**Gip, Gastric inhibitory polypeptide, Mus musculus**

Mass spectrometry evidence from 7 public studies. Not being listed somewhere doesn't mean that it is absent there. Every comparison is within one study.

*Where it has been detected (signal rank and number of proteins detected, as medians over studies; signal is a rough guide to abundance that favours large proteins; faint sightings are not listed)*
• Paneth cells | no. 66 of 4600 (1 study)
• Paneth cells (Mus musculus with Salmonella enterica) | no. 150 of 4600 (1 study)
• intestine | no. 1200 of 7600 (3 studies, 1100 to 1800)
• small intestine | no. 1900 of 5200 (1 study)

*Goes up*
• mini-gut organoids grown from mouse Lgr5+ intestinal stem cells in Matrigel; differentiated enterocyte-like state (Wnt inhibition with IWP-2) vs crypt-like state (Wnt stimulation with CHIR99021): 24x (n=3)
• mini-gut organoids grown in Matrigel from mouse Lgr5+ intestinal stem cells; differentiated (Wnt inhibition, IWP-2) vs crypt-like (Wnt stimulation, CHIR99021): 25x (n=3)

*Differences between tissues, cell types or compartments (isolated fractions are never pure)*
• Mus musculus; Lgr5-high cells vs Lgr5-low cells: 2.4x lower (n=12)